# H9GWR8 Uncharacterized protein in Canis lupus

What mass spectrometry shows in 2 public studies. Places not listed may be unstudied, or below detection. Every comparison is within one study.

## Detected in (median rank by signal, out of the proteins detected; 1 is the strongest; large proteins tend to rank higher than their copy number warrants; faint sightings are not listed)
• cerebrospinal fluid [no. 8 of 1000 (1 study)]
• mammary tumor [no. 1300 of 2000 (1 study)]

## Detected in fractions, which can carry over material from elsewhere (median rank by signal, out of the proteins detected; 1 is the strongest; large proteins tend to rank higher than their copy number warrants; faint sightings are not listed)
• cerebrospinal fluid, SEC fraction 5 [no. 10 of 1200 (1 study)]
• cerebrospinal fluid, depleted of abundant proteins [no. 11 of 1100 (1 study)]
• cerebrospinal fluid, extracellular vesicles [no. 17 of 1300 (1 study)]
• cerebrospinal fluid, SEC fraction 4 [no. 17 of 1100 (1 study)]

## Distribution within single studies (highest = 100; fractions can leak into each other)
• fractions of cerebrospinal fluid: whole 100, depleted of abundant proteins 47, SEC fraction 4 29, SEC fraction 5 24, down to extracellular vesicles 17

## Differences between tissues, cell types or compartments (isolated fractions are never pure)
• pooled cerebrospinal fluid from dogs | SEC fraction 3 (EV-enriched) vs intact CSF | 5.2× lower (n=3)